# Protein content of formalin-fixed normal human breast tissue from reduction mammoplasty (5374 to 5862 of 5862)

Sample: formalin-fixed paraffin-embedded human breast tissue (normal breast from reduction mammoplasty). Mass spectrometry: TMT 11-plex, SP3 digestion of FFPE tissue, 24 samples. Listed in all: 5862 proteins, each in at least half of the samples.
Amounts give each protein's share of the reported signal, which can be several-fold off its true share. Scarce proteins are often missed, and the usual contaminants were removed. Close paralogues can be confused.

ZC3H7A: 4.5 ppm, seen in 17 of 24
ZNF592: 4.5 ppm, seen in 15 of 24
SIGMAR1: 4.5 ppm, seen in 16 of 24
PNKD: 4.5 ppm, seen in 16 of 24
AGPAT5: 4.5 ppm, seen in 14 of 24
FAS: 4.5 ppm, seen in 15 of 24
MCRS1: 4.4 ppm, seen in 17 of 24
LTN1: 4.4 ppm, seen in 18 of 24
RNF25: 4.4 ppm, seen in 16 of 24
ANKRD28: 4.4 ppm, seen in 20 of 24
NBEAL2: 4.4 ppm, seen in 16 of 24
TMEM45B: 4.4 ppm, seen in 22 of 24
RLBP1: 4.4 ppm, seen in 17 of 24
ZKSCAN1: 4.4 ppm, seen in 16 of 24
STARD7: 4.4 ppm, seen in 15 of 24
EEF2K: 4.4 ppm, seen in 16 of 24
ERCC4: 4.4 ppm, seen in 23 of 24
ABCC1: 4.4 ppm, seen in 12 of 24
ZNF609: 4.4 ppm, seen in 13 of 24
ITGA11: 4.4 ppm, seen in 15 of 24
CDK17: 4.4 ppm, seen in 13 of 24
ERG28: 4.4 ppm, seen in 16 of 24
MEF2D: 4.4 ppm, seen in 13 of 24
MED10: 4.3 ppm, seen in 19 of 24
ACAP1: 4.3 ppm, seen in 20 of 24
CRTAC1: 4.3 ppm, seen in 15 of 24
FAAH: 4.3 ppm, seen in 20 of 24
IGHV3-64D: 4.3 ppm, seen in 12 of 24
SARDH: 4.3 ppm, seen in 13 of 24
RPP25L: 4.3 ppm, seen in 14 of 24
SURF1: 4.3 ppm, seen in 21 of 24
ZNF281: 4.3 ppm, seen in 20 of 24
RAMAC: 4.3 ppm, seen in 16 of 24
ITGB3: 4.3 ppm, seen in 18 of 24
STK25: 4.3 ppm, seen in 15 of 24
QRSL1: 4.3 ppm, seen in 16 of 24
FBXO6: 4.3 ppm, seen in 18 of 24
PON3: 4.3 ppm, seen in 12 of 24
PPP1R3D: 4.3 ppm, seen in 20 of 24
BSPRY: 4.3 ppm, seen in 16 of 24
SMAD5: 4.2 ppm, seen in 13 of 24
HSP90AA2P: 4.2 ppm, seen in 16 of 24
PPFIA3: 4.2 ppm, seen in 13 of 24
DDX59: 4.2 ppm, seen in 16 of 24
CYRIA: 4.2 ppm, seen in 18 of 24
TIMM29: 4.2 ppm, seen in 16 of 24
SPCS1: 4.2 ppm, seen in 18 of 24
CA13: 4.2 ppm, seen in 15 of 24
SRXN1: 4.2 ppm, seen in 17 of 24
DLG3: 4.2 ppm, seen in 16 of 24
FRMD8: 4.1 ppm, seen in 13 of 24
CYGB: 4.1 ppm, seen in 13 of 24
GSPT2: 4.1 ppm, seen in 17 of 24
PIK3CB: 4.1 ppm, seen in 12 of 24
RFX3: 4.1 ppm, seen in 14 of 24
CD82: 4.1 ppm, seen in 14 of 24
HECTD4: 4.1 ppm, seen in 15 of 24
LCK: 4.1 ppm, seen in 19 of 24
MTG1: 4 ppm, seen in 14 of 24
TTC19: 4 ppm, seen in 12 of 24
IFI44L: 4 ppm, seen in 13 of 24
CNNM3: 4 ppm, seen in 17 of 24
CISD3: 4 ppm, seen in 12 of 24
B3GALT6: 4 ppm, seen in 13 of 24
KIF13A: 4 ppm, seen in 13 of 24
DHX35: 4 ppm, seen in 17 of 24
ANKMY2: 4 ppm, seen in 19 of 24
DNM3: 4 ppm, seen in 16 of 24
MB: 4 ppm, seen in 12 of 24
CYB561: 4 ppm, seen in 14 of 24
ATG5: 3.9 ppm, seen in 17 of 24
SIN3B: 3.9 ppm, seen in 20 of 24
CDC123: 3.9 ppm, seen in 15 of 24
PALMD: 3.9 ppm, seen in 12 of 24
EP300: 3.9 ppm, seen in 13 of 24
KIF1B: 3.9 ppm, seen in 14 of 24
TAF9B: 3.9 ppm, seen in 17 of 24
PM20D2: 3.9 ppm, seen in 14 of 24
COL8A1: 3.9 ppm, seen in 14 of 24
TMED8: 3.9 ppm, seen in 18 of 24
SH3PXD2A: 3.9 ppm, seen in 14 of 24
BRD9: 3.9 ppm, seen in 23 of 24
PRR12: 3.8 ppm, seen in 14 of 24
CEP43: 3.8 ppm, seen in 17 of 24
RAP2A: 3.8 ppm, seen in 12 of 24
EIF2AK4: 3.8 ppm, seen in 19 of 24
SUDS3: 3.8 ppm, seen in 13 of 24
PHACTR2: 3.8 ppm, seen in 15 of 24
RAC3: 3.8 ppm, seen in 15 of 24
BRMS1: 3.8 ppm, seen in 16 of 24
NPNT: 3.8 ppm, seen in 14 of 24
BET1L: 3.8 ppm, seen in 18 of 24
RDH10: 3.8 ppm, seen in 17 of 24
LAMTOR5: 3.8 ppm, seen in 21 of 24
ABCB6: 3.8 ppm, seen in 21 of 24
ASF1A: 3.8 ppm, seen in 17 of 24
PRKAB1: 3.8 ppm, seen in 18 of 24
MTRES1: 3.8 ppm, seen in 17 of 24
SMAD1: 3.8 ppm, seen in 14 of 24
GSTCD: 3.8 ppm, seen in 19 of 24
SIL1: 3.8 ppm, seen in 14 of 24
MYL4: 3.7 ppm, seen in 16 of 24
CDA: 3.7 ppm, seen in 14 of 24
PTP4A2: 3.7 ppm, seen in 12 of 24
FRK: 3.7 ppm, seen in 12 of 24
DUS1L: 3.7 ppm, seen in 16 of 24
KDM6A: 3.7 ppm, seen in 14 of 24
BCL2: 3.7 ppm, seen in 23 of 24
FSAF1: 3.7 ppm, seen in 17 of 24
TWSG1: 3.7 ppm, seen in 15 of 24
GPC6: 3.7 ppm, seen in 14 of 24
TUT1: 3.7 ppm, seen in 12 of 24
RMC1: 3.7 ppm, seen in 18 of 24
ABL1: 3.7 ppm, seen in 13 of 24
WBP4: 3.7 ppm, seen in 16 of 24
JUND: 3.6 ppm, seen in 19 of 24
CASP2: 3.6 ppm, seen in 19 of 24
HDDC2: 3.6 ppm, seen in 16 of 24
CD58: 3.6 ppm, seen in 13 of 24
TAGLN3: 3.6 ppm, seen in 13 of 24
GALT: 3.6 ppm, seen in 14 of 24
RBFOX2: 3.6 ppm, seen in 13 of 24
MAP3K7: 3.6 ppm, seen in 15 of 24
IL10: 3.6 ppm, seen in 16 of 24
HSPB6: 3.6 ppm, seen in 12 of 24
PCDH1: 3.6 ppm, seen in 15 of 24
TOP3B: 3.6 ppm, seen in 16 of 24
TAX1BP1: 3.6 ppm, seen in 15 of 24
BSDC1: 3.6 ppm, seen in 15 of 24
ARVCF: 3.6 ppm, seen in 20 of 24
QPCTL: 3.6 ppm, seen in 12 of 24
PEX1: 3.5 ppm, seen in 15 of 24
TP53BP2: 3.5 ppm, seen in 13 of 24
PAIP2: 3.5 ppm, seen in 13 of 24
DOCK6: 3.5 ppm, seen in 15 of 24
DNAJA4: 3.5 ppm, seen in 14 of 24
GPATCH1: 3.5 ppm, seen in 20 of 24
RAF1: 3.5 ppm, seen in 13 of 24
P3H4: 3.5 ppm, seen in 12 of 24
KDM1B: 3.5 ppm, seen in 19 of 24
TC2N: 3.5 ppm, seen in 13 of 24
RELCH: 3.5 ppm, seen in 18 of 24
DHPS: 3.5 ppm, seen in 20 of 24
MTHFD2L: 3.4 ppm, seen in 12 of 24
PARVB: 3.4 ppm, seen in 13 of 24
STX17: 3.4 ppm, seen in 16 of 24
EFS: 3.4 ppm, seen in 13 of 24
KATNB1: 3.4 ppm, seen in 15 of 24
RBM45: 3.4 ppm, seen in 14 of 24
CHUK: 3.4 ppm, seen in 17 of 24
NFYA: 3.4 ppm, seen in 22 of 24
MADD: 3.4 ppm, seen in 15 of 24
GLMN: 3.4 ppm, seen in 13 of 24
OMD: 3.4 ppm, seen in 12 of 24
YBX2: 3.4 ppm, seen in 16 of 24
ZNFX1: 3.4 ppm, seen in 17 of 24
POLR2L: 3.4 ppm, seen in 14 of 24
PALS1: 3.4 ppm, seen in 12 of 24
PMF1: 3.4 ppm, seen in 17 of 24
CCNA2: 3.4 ppm, seen in 21 of 24
ATF1: 3.4 ppm, seen in 13 of 24
H3C15: 3.4 ppm, seen in 21 of 24
FOXA1: 3.3 ppm, seen in 21 of 24
GTF2A1: 3.3 ppm, seen in 13 of 24
HPS6: 3.3 ppm, seen in 13 of 24
ABRACL: 3.3 ppm, seen in 15 of 24
COMMD1: 3.3 ppm, seen in 21 of 24
VAMP5: 3.3 ppm, seen in 12 of 24
HMGXB4: 3.3 ppm, seen in 13 of 24
KIAA0930: 3.3 ppm, seen in 14 of 24
TRIAP1: 3.3 ppm, seen in 18 of 24
TLE1: 3.3 ppm, seen in 13 of 24
EBAG9: 3.3 ppm, seen in 18 of 24
NUSAP1: 3.3 ppm, seen in 13 of 24
XPNPEP3: 3.3 ppm, seen in 20 of 24
SMYD3: 3.3 ppm, seen in 17 of 24
CPLX2: 3.3 ppm, seen in 15 of 24
VRK2: 3.3 ppm, seen in 14 of 24
WAS: 3.3 ppm, seen in 14 of 24
LIMK2: 3.3 ppm, seen in 16 of 24
AHR: 3.3 ppm, seen in 12 of 24
OSBPL1A: 3.3 ppm, seen in 13 of 24
RNF31: 3.3 ppm, seen in 18 of 24
GOSR2: 3.2 ppm, seen in 19 of 24
GPAM: 3.2 ppm, seen in 15 of 24
CEACAM1: 3.2 ppm, seen in 16 of 24
CUL7: 3.2 ppm, seen in 14 of 24
CD40: 3.2 ppm, seen in 13 of 24
MAP7D3: 3.2 ppm, seen in 15 of 24
CASKIN2: 3.2 ppm, seen in 14 of 24
DGKZ: 3.2 ppm, seen in 14 of 24
GEMIN8: 3.2 ppm, seen in 13 of 24
DTNBP1: 3.2 ppm, seen in 16 of 24
FAM98C: 3.2 ppm, seen in 15 of 24
BCL7A: 3.2 ppm, seen in 14 of 24
SIRT3: 3.2 ppm, seen in 17 of 24
TDP1: 3.2 ppm, seen in 15 of 24
FAM111A: 3.2 ppm, seen in 20 of 24
PTPRS: 3.2 ppm, seen in 12 of 24
CEMIP2: 3.2 ppm, seen in 13 of 24
DMXL1: 3.2 ppm, seen in 17 of 24
TMEM238: 3.1 ppm, seen in 16 of 24
EMC10: 3.1 ppm, seen in 12 of 24
ABCB7: 3.1 ppm, seen in 17 of 24
SGPP2: 3.1 ppm, seen in 19 of 24
ZBTB11: 3.1 ppm, seen in 14 of 24
FHIT: 3.1 ppm, seen in 16 of 24
EZH2: 3.1 ppm, seen in 16 of 24
GORAB: 3.1 ppm, seen in 12 of 24
IRS1: 3.1 ppm, seen in 14 of 24
PTRH1: 3.1 ppm, seen in 20 of 24
PRIM2: 3.1 ppm, seen in 19 of 24
CNNM4: 3.1 ppm, seen in 17 of 24
INPP5F: 3.1 ppm, seen in 16 of 24
FPGS: 3.1 ppm, seen in 16 of 24
NADK: 3.1 ppm, seen in 13 of 24
C12orf57: 3.1 ppm, seen in 21 of 24
TTC9C: 3.1 ppm, seen in 15 of 24
RNASE4: 3.1 ppm, seen in 16 of 24
CIB1: 3.1 ppm, seen in 18 of 24
AK6: 3.1 ppm, seen in 16 of 24
CEP131: 3.1 ppm, seen in 16 of 24
RAB6D: 3.1 ppm, seen in 23 of 24
CCDC51: 3.1 ppm, seen in 15 of 24
CFAP298: 3.1 ppm, seen in 14 of 24
ZNF217: 3.1 ppm, seen in 16 of 24
STK17B: 3.1 ppm, seen in 15 of 24
CHM: 3.1 ppm, seen in 12 of 24
SPC24: 3 ppm, seen in 21 of 24
LPXN: 3 ppm, seen in 13 of 24
PRC1: 3 ppm, seen in 18 of 24
WDR6: 3 ppm, seen in 12 of 24
LONP2: 3 ppm, seen in 14 of 24
JTB: 3 ppm, seen in 16 of 24
MIS12: 3 ppm, seen in 18 of 24
RIPOR1: 3 ppm, seen in 15 of 24
ENPP4: 3 ppm, seen in 13 of 24
TIMM17B: 3 ppm, seen in 20 of 24
ABCB8: 3 ppm, seen in 12 of 24
HLA-F: 2.9 ppm, seen in 15 of 24
BTD: 2.9 ppm, seen in 17 of 24
VMA12: 2.9 ppm, seen in 13 of 24
GATC: 2.9 ppm, seen in 15 of 24
NEK6: 2.9 ppm, seen in 13 of 24
ZBED1: 2.9 ppm, seen in 17 of 24
PCLAF: 2.9 ppm, seen in 17 of 24
TMEM120A: 2.9 ppm, seen in 17 of 24
TOR3A: 2.9 ppm, seen in 15 of 24
ZFYVE21: 2.9 ppm, seen in 13 of 24
USP40: 2.9 ppm, seen in 14 of 24
AFP: 2.9 ppm, seen in 17 of 24
ALKBH4: 2.9 ppm, seen in 16 of 24
GIMAP5: 2.9 ppm, seen in 12 of 24
D2HGDH: 2.9 ppm, seen in 15 of 24
BMP2K: 2.9 ppm, seen in 18 of 24
TBC1D13: 2.9 ppm, seen in 12 of 24
PLCB4: 2.9 ppm, seen in 12 of 24
MGA: 2.8 ppm, seen in 12 of 24
PDPK1: 2.8 ppm, seen in 14 of 24
PARD6B: 2.8 ppm, seen in 14 of 24
TAMM41: 2.8 ppm, seen in 17 of 24
KMT2D: 2.8 ppm, seen in 14 of 24
MED16: 2.8 ppm, seen in 12 of 24
SGSM3: 2.8 ppm, seen in 12 of 24
RPL26L1: 2.8 ppm, seen in 14 of 24
CCDC127: 2.8 ppm, seen in 12 of 24
RPF1: 2.8 ppm, seen in 12 of 24
AK5: 2.8 ppm, seen in 13 of 24
IVNS1ABP: 2.8 ppm, seen in 12 of 24
UEVLD: 2.8 ppm, seen in 14 of 24
PEX16: 2.8 ppm, seen in 13 of 24
RANBP6: 2.8 ppm, seen in 20 of 24
FAM20B: 2.8 ppm, seen in 13 of 24
SLC5A6: 2.8 ppm, seen in 18 of 24
GPATCH11: 2.7 ppm, seen in 17 of 24
BLOC1S3: 2.7 ppm, seen in 15 of 24
PIK3R2: 2.7 ppm, seen in 15 of 24
ANAPC5: 2.7 ppm, seen in 16 of 24
USP36: 2.7 ppm, seen in 14 of 24
HIRA: 2.7 ppm, seen in 14 of 24
HPR: 2.7 ppm, seen in 13 of 24
NKIRAS2: 2.7 ppm, seen in 15 of 24
TSC22D2: 2.7 ppm, seen in 15 of 24
TDRD7: 2.7 ppm, seen in 14 of 24
CLIC5: 2.7 ppm, seen in 12 of 24
NUP42: 2.6 ppm, seen in 15 of 24
MAPK8: 2.6 ppm, seen in 18 of 24
CFAP410: 2.6 ppm, seen in 16 of 24
GFM2: 2.6 ppm, seen in 13 of 24
RAP2C: 2.6 ppm, seen in 14 of 24
TMT1B: 2.6 ppm, seen in 13 of 24
PTS: 2.6 ppm, seen in 12 of 24
PDCL: 2.6 ppm, seen in 12 of 24
TRAPPC11: 2.6 ppm, seen in 17 of 24
TIGIT: 2.6 ppm, seen in 14 of 24
ZBTB33: 2.6 ppm, seen in 13 of 24
TNRC6B: 2.6 ppm, seen in 13 of 24
ATP6AP2: 2.6 ppm, seen in 12 of 24
HPS5: 2.6 ppm, seen in 19 of 24
R3HDM1: 2.6 ppm, seen in 14 of 24
HABP4: 2.6 ppm, seen in 13 of 24
MZT2B: 2.5 ppm, seen in 16 of 24
GPN1: 2.5 ppm, seen in 12 of 24
TBC1D22A: 2.5 ppm, seen in 15 of 24
SCOC: 2.5 ppm, seen in 18 of 24
MED4: 2.5 ppm, seen in 12 of 24
CLIC6: 2.5 ppm, seen in 12 of 24
TCEA3: 2.5 ppm, seen in 12 of 24
GMPR: 2.5 ppm, seen in 16 of 24
FAM32A: 2.5 ppm, seen in 12 of 24
SMARCAL1: 2.5 ppm, seen in 17 of 24
ACTR8: 2.5 ppm, seen in 12 of 24
SPRY4: 2.5 ppm, seen in 14 of 24
CRIPT: 2.5 ppm, seen in 12 of 24
PARVG: 2.5 ppm, seen in 13 of 24
PMM1: 2.5 ppm, seen in 16 of 24
TLK1: 2.4 ppm, seen in 14 of 24
SLC33A1: 2.4 ppm, seen in 13 of 24
KLC3: 2.4 ppm, seen in 12 of 24
ARIH2: 2.4 ppm, seen in 22 of 24
KDM5A: 2.4 ppm, seen in 13 of 24
SOAT1: 2.4 ppm, seen in 15 of 24
CD96: 2.4 ppm, seen in 16 of 24
TBC1D8B: 2.4 ppm, seen in 14 of 24
ASAP2: 2.4 ppm, seen in 12 of 24
RETREG2: 2.4 ppm, seen in 19 of 24
RBKS: 2.4 ppm, seen in 15 of 24
EXOG: 2.4 ppm, seen in 12 of 24
CTH: 2.4 ppm, seen in 14 of 24
AKTIP: 2.4 ppm, seen in 14 of 24
KANK1: 2.4 ppm, seen in 14 of 24
ENOSF1: 2.4 ppm, seen in 16 of 24
PTCD1: 2.4 ppm, seen in 12 of 24
INIP: 2.3 ppm, seen in 15 of 24
ATP6V1B1: 2.3 ppm, seen in 12 of 24
PEX3: 2.3 ppm, seen in 13 of 24
TIMM10B: 2.3 ppm, seen in 22 of 24
SLC39A10: 2.3 ppm, seen in 13 of 24
CSF1R: 2.3 ppm, seen in 20 of 24
BCKDK: 2.3 ppm, seen in 18 of 24
TACC2: 2.3 ppm, seen in 16 of 24
RXRA: 2.3 ppm, seen in 12 of 24
DDX19B: 2.3 ppm, seen in 15 of 24
MCL1: 2.3 ppm, seen in 13 of 24
NAT14: 2.3 ppm, seen in 12 of 24
WDR89: 2.3 ppm, seen in 16 of 24
MCU: 2.3 ppm, seen in 13 of 24
CDC42BPA: 2.3 ppm, seen in 15 of 24
PEX6: 2.3 ppm, seen in 14 of 24
RNF126: 2.2 ppm, seen in 14 of 24
AAGAB: 2.2 ppm, seen in 15 of 24
WWC3: 2.2 ppm, seen in 14 of 24
ZNF428: 2.2 ppm, seen in 14 of 24
CYTH1: 2.2 ppm, seen in 12 of 24
SRF: 2.2 ppm, seen in 12 of 24
RSBN1: 2.2 ppm, seen in 13 of 24
ECHDC2: 2.2 ppm, seen in 17 of 24
GDPGP1: 2.2 ppm, seen in 13 of 24
WDSUB1: 2.2 ppm, seen in 15 of 24
NDUFV3: 2.2 ppm, seen in 12 of 24
CNOT7: 2.2 ppm, seen in 12 of 24
GEMIN2: 2.2 ppm, seen in 13 of 24
RELB: 2.2 ppm, seen in 13 of 24
PARS2: 2.2 ppm, seen in 16 of 24
HELLS: 2.2 ppm, seen in 13 of 24
SLC30A1: 2.1 ppm, seen in 14 of 24
TBPL1: 2.1 ppm, seen in 13 of 24
RPUSD3: 2.1 ppm, seen in 14 of 24
COPRS: 2.1 ppm, seen in 14 of 24
ACTA1: 2.1 ppm, seen in 13 of 24
ACP6: 2.1 ppm, seen in 14 of 24
HACL1: 2.1 ppm, seen in 13 of 24
PLXND1: 2.1 ppm, seen in 16 of 24
BORCS6: 2.1 ppm, seen in 13 of 24
TBC1D2: 2.1 ppm, seen in 14 of 24
KAT5: 2.1 ppm, seen in 16 of 24
SYNE1: 2.1 ppm, seen in 18 of 24
WEE1: 2.1 ppm, seen in 18 of 24
RPP14: 2.1 ppm, seen in 14 of 24
ZBTB20: 2.1 ppm, seen in 12 of 24
CD5: 2.1 ppm, seen in 14 of 24
IPO13: 2.1 ppm, seen in 14 of 24
ACTR5: 2.1 ppm, seen in 16 of 24
EFR3A: 2.1 ppm, seen in 12 of 24
TANK: 2 ppm, seen in 17 of 24
TTI1: 2 ppm, seen in 13 of 24
FOXP1: 2 ppm, seen in 14 of 24
AVEN: 2 ppm, seen in 14 of 24
MCM3AP: 2 ppm, seen in 15 of 24
PHF10: 2 ppm, seen in 12 of 24
UBE2F: 2 ppm, seen in 16 of 24
ESS2: 2 ppm, seen in 12 of 24
FARP2: 2 ppm, seen in 14 of 24
SIRT1: 2 ppm, seen in 12 of 24
ACAD10: 2 ppm, seen in 15 of 24
REPIN1: 2 ppm, seen in 13 of 24
RAD9A: 2 ppm, seen in 18 of 24
ZNRF2: 2 ppm, seen in 12 of 24
ERCC6: 2 ppm, seen in 13 of 24
CACUL1: 1.9 ppm, seen in 14 of 24
UBL7: 1.9 ppm, seen in 14 of 24
VPS8: 1.9 ppm, seen in 17 of 24
ERF: 1.9 ppm, seen in 13 of 24
PRPF18: 1.9 ppm, seen in 14 of 24
RABEPK: 1.9 ppm, seen in 13 of 24
PRIM1: 1.9 ppm, seen in 12 of 24
ERCC5: 1.9 ppm, seen in 13 of 24
RUFY3: 1.9 ppm, seen in 14 of 24
ENO3: 1.9 ppm, seen in 16 of 24
PRR3: 1.9 ppm, seen in 19 of 24
GRHL1: 1.9 ppm, seen in 13 of 24
GRAMD4: 1.9 ppm, seen in 12 of 24
ATP5MJ: 1.8 ppm, seen in 12 of 24
SH3BP5L: 1.8 ppm, seen in 18 of 24
TGS1: 1.8 ppm, seen in 13 of 24
MTO1: 1.8 ppm, seen in 13 of 24
ZFYVE16: 1.8 ppm, seen in 16 of 24
PPP2R5C: 1.8 ppm, seen in 14 of 24
RNASE1: 1.8 ppm, seen in 12 of 24
UBAC2: 1.8 ppm, seen in 13 of 24
QSOX2: 1.8 ppm, seen in 15 of 24
CKAP2: 1.8 ppm, seen in 13 of 24
CCDC97: 1.8 ppm, seen in 12 of 24
BACH1: 1.8 ppm, seen in 12 of 24
LARP1B: 1.8 ppm, seen in 16 of 24
SIGIRR: 1.8 ppm, seen in 12 of 24
KCTD21: 1.8 ppm, seen in 17 of 24
PTDSS2: 1.8 ppm, seen in 18 of 24
IFRD1: 1.8 ppm, seen in 12 of 24
GNA12: 1.7 ppm, seen in 13 of 24
MIF4GD: 1.7 ppm, seen in 12 of 24
MED14: 1.7 ppm, seen in 14 of 24
IQGAP3: 1.7 ppm, seen in 12 of 24
TRIT1: 1.7 ppm, seen in 18 of 24
VRK3: 1.7 ppm, seen in 14 of 24
NKAPL: 1.7 ppm, seen in 12 of 24
KDM5B: 1.7 ppm, seen in 14 of 24
GPCPD1: 1.7 ppm, seen in 14 of 24
MED27: 1.7 ppm, seen in 15 of 24
NEO1: 1.7 ppm, seen in 15 of 24
YJU2B: 1.6 ppm, seen in 14 of 24
ELP4: 1.6 ppm, seen in 18 of 24
CHEK1: 1.6 ppm, seen in 13 of 24
MTCL2: 1.6 ppm, seen in 12 of 24
HTRA3: 1.6 ppm, seen in 12 of 24
LIN9: 1.6 ppm, seen in 16 of 24
PKIB: 1.6 ppm, seen in 12 of 24
PAN2: 1.6 ppm, seen in 17 of 24
ADPRH: 1.5 ppm, seen in 12 of 24
HIF1AN: 1.5 ppm, seen in 14 of 24
PEX5: 1.5 ppm, seen in 13 of 24
C1orf50: 1.4 ppm, seen in 18 of 24
PYGO2: 1.4 ppm, seen in 13 of 24
FBXO30: 1.4 ppm, seen in 21 of 24
GANC: 1.4 ppm, seen in 12 of 24
GCFC2: 1.4 ppm, seen in 13 of 24
RALGAPA1: 1.4 ppm, seen in 12 of 24
ECSIT: 1.3 ppm, seen in 13 of 24
RC3H1: 1.3 ppm, seen in 15 of 24
ZFP36L2: 1.3 ppm, seen in 15 of 24
SLC38A2: 1.3 ppm, seen in 16 of 24
GPAA1: 1.3 ppm, seen in 12 of 24
AKAP11: 1.3 ppm, seen in 15 of 24
ZNHIT2: 1.3 ppm, seen in 12 of 24
PRG4: 1.2 ppm, seen in 13 of 24
ZCRB1: 1.2 ppm, seen in 13 of 24
REPS2: 1.2 ppm, seen in 12 of 24
MYL6B: 1.2 ppm, seen in 12 of 24
PSMG4: 1.2 ppm, seen in 12 of 24
KIFAP3: 1.2 ppm, seen in 18 of 24
WRN: 1.2 ppm, seen in 14 of 24
AURKA: 1.1 ppm, seen in 14 of 24
BAG4: 1.1 ppm, seen in 12 of 24
CDR2L: 1.1 ppm, seen in 12 of 24
TFDP1: 1.1 ppm, seen in 12 of 24
AFTPH: 1.1 ppm, seen in 12 of 24
HEATR5B: 1.1 ppm, seen in 12 of 24
MTSS2: 1 ppm, seen in 15 of 24
PHACTR4: 1 ppm, seen in 13 of 24
SNTA1: 1 ppm, seen in 12 of 24
RFK: 1 ppm, seen in 12 of 24
BLOC1S2: 0.97 ppm, seen in 17 of 24
NAB1: 0.88 ppm, seen in 13 of 24
GUF1: 0.88 ppm, seen in 13 of 24
ZNF131: 0.78 ppm, seen in 12 of 24
ASGR1: 0.78 ppm, seen in 12 of 24
AURKB: 0.72 ppm, seen in 12 of 24
ZWILCH: 0.67 ppm, seen in 13 of 24
SIRT7: 0.56 ppm, seen in 14 of 24